Title: Homo sapiens CASQ1 (Calsequestrin-1)

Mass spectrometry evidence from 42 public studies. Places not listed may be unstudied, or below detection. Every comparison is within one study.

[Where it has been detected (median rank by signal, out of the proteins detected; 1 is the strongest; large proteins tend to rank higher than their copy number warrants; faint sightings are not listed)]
* skeletal muscle fibers	#22 of 2200 (7 studies, 7 to 43)
* type 2 skeletal muscle fibers	#22 of 1900 (1 study)
* muscle-tendon tissue	#34 of 3000 (1 study)
* soleus muscle	#52 of 4700 (2 studies, 37 to 68)
* skeletal muscle	#36 of 2000 (16 studies, middle half 24 to 55)
* type 1 skeletal muscle fibers	#38 of 1900 (1 study)
* anus	#210 of 2600 (1 study)
* Huh7 xenograft tumor (Homo sapiens with Mus musculus)	#750 of 4400 (1 study)
* NP/inner annulus fibrosus	#390 of 990 (1 study)
* skeletal muscle interstitial fluid	#260 of 380 (1 study)
* inner annulus fibrosus	#530 of 970 (1 study)
* nucleus pulposus	#550 of 830 (1 study)
* metastatic pancreatic ductal adenocarcinoma tumor	#1600 of 7000 (1 study)
* B-ALL cells	#1100 of 1800 (1 study)
* outer annulus fibrosus	#990 of 1500 (1 study)
* occipital artery	#1900 of 4200 (1 study)
* kidney	#1700 of 2500 (1 study)
* vertebra bone marrow	#2600 of 5400 (1 study)
* skull	#3100 of 5100 (1 study)
* head and neck squamous cell carcinoma tumor	#4200 of 9200 (1 study)
* vertebra	#3400 of 5700 (1 study)
* pelvis	#3400 of 5400 (1 study)
* pelvis bone marrow	#3500 of 5500 (1 study)
* Ewing sarcoma xenograft tumors (Homo sapiens with Mus musculus)	#3600 of 5600 (1 study)

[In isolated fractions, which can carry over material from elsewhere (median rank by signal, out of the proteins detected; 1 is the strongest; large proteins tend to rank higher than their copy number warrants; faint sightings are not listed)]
* skeletal muscle, mitochondria-enriched fraction	#23 of 1100 (1 study)
* iPSC-derived cardiomyocytes, culture medium	#240 of 1500 (1 study)
* neuroblastoma xenograft, plasma membrane	#1000 of 4400 (1 study)

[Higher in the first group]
* day 60 vs day 5 of maturation, wild type — human iPSC-derived cardiomyocytes — quantified only in WT day 60 flat (n=3)
* day 60 vs day 5 of maturation, cTnC D65A mutant — human iPSC-derived cardiomyocytes — quantified only in D65A day 60 flat (n=3)
* reconditioning with whole blood vs decellularized — tissue-engineered human veins — 1.8× (n=15)

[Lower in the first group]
* doxycycline-induced EWSR1-FLI1 knockdown vs untreated — human SK-ES-1 Ewing sarcoma cells with doxycycline-inducible EWSR1-FLI1 shRNA — 1.7× (n=3)

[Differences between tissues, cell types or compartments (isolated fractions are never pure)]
* type II vs type I fibers, before training — Homo sapiens skeletal muscle — 1.9× higher (n=12)
* type II vs type I fibers, before training — Homo sapiens skeletal muscle — 1.6× higher (n=12)
* fast-twitch vs slow-twitch fibers, before training — Homo sapiens skeletal muscle fibers — 2× higher (n=5)
* type 2 vs type 1 fibres, before training — Homo sapiens — 1.9× higher (n=4)